# Satb2, DNA-binding protein SATB2, Mus musculus

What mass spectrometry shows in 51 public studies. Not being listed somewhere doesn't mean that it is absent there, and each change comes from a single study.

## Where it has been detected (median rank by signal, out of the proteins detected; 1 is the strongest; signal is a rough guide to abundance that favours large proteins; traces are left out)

- colon epithelium (Mus musculus with Citrobacter rodentium)  rank 790 of 6300 (1 study)
- Th17 cells  rank 580 of 3100 (1 study)
- cortical neurons (Mus musculus with West Nile virus)  rank 1400 of 4800 (1 study)
- colon epithelial cells  rank 1600 of 5800 (4 studies, 1000 to 2100)
- distal colon  rank 1700 of 6000 (1 study)
- colon (Mus musculus with Citrobacter rodentium)  rank 1500 of 4700 (1 study)
- intestinal epithelial cells  rank 2000 of 7300 (1 study)
- proximal colon  rank 1900 of 5900 (1 study)
- blastocyst  rank 2000 of 4400 (3 studies, 1900 to 3100)
- cortical neurons  rank 2300 of 5800 (6 studies, 1600 to 2900)
- forebrain excitatory neurons  rank 2100 of 4700 (1 study)
- embryonic cerebral cortex  rank 2500 of 6200 (2 studies, 2400 to 2600)
- colon  rank 2800 of 7500 (5 studies, 2100 to 3100)
- large intestine  rank 2800 of 7300 (1 study)
- primary neurons  rank 4000 of 9200 (1 study)
- NSC-34 cells  rank 3300 of 6300 (1 study)
- intestinal crypts  rank 2700 of 4100 (1 study)
- cecum  rank 2900 of 4200 (1 study)
- brain  rank 3800 of 6900 (5 studies, 1700 to 5000)
- prefrontal cortex  rank 4000 of 6400 (1 study)
- cerebral cortex  rank 4100 of 6600 (5 studies, 550 to 5400)
- IMG microglial cells  rank 4900 of 8300 (1 study)
- intestine  rank 4900 of 8000 (1 study)

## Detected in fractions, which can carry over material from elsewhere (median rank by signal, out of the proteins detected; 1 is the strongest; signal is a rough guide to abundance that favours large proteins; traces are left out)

- forebrain excitatory neurons, nucleus  rank 420 of 2100 (1 study)

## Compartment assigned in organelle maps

- nucleus, including nuclear pore complex  cortical neurons

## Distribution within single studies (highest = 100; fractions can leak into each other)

- large intestine 100, brain 38

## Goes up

- blastocyst vs full-grown oocyte — blastocysts from C57BL/6J female x PWK/PhJ male mice, cultured in vitro from 8-cell embryos vs full-grown oocytes of C57BL/6J female mice — quantified only in Blastocyst (n=2)
- DSS colitis day 80 vs healthy — decellularized extracellular matrix of colon from mice — 2.3x (n=5)
- wild-type Citrobacter rodentium infection vs uninfected — intestinal epithelial cells isolated from the colon of mice — 1.4x (n=2)
- E15.5 vs E14 — neocortex lysate of CD-1 mice — 8.3x (n=3)

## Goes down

- mTOR inhibitor (5 days) vs normal E4.5 — single pre-implantation mouse embryos — 1.6x (n=4)
- FOXO inhibitor vs none, both with L-carnitine under mTOR inhibitor for 5 days — single pre-implantation mouse embryos — 1.6x (n=5)
- 4 weeks vs 1 week of age — brain of C57BL/6J mice — 1.9x (n=9)
- Stat3 S727 mutant vs wild type — in vitro differentiated Th17 T cells from mouse — 3.1x (n=4)

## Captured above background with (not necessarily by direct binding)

- anti-MYT1L pull-down vs IgG control, in wild-type mice — immunoprecipitates from brain hemispheres of newborn (P0) mice — 3.6x (n=3)
- anti-MYT1L pull-down vs IgG control, in heterozygous Myt1l mutant mice — immunoprecipitates from brain hemispheres of newborn (P0) mice — 7.7x (n=3)
- anti-MYT1L pull-down vs IgG control, in homozygous Myt1l mutant mice — immunoprecipitates from brain hemispheres of newborn (P0) mice — 4.4x (n=3)
- KLF5 antibody pull-down vs IgG control — anti-KLF5 and control IgG immunoprecipitations from mouse trophoblast stem cells — quantified only in TSC KLF5 (n=3)

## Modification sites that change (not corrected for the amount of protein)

- S20 phosphorylation (Q8VI24): pilocarpine-induced status epilepticus vs mock treatment, both 24 h after, diazepam given to both — hippocampus of adult male C57BL/6N mice — 1.8x lower (n=4)
- S39 phosphorylation (Q8VI24): pilocarpine-induced status epilepticus vs mock treatment, both 24 h after, diazepam given to both — hippocampus of adult male C57BL/6N mice — 1.5x lower (n=4)
- S587 phosphorylation (Q8VI24): pilocarpine-induced status epilepticus vs mock treatment, both 24 h after, diazepam given to both — hippocampus of adult male C57BL/6N mice — 1.7x lower (n=4)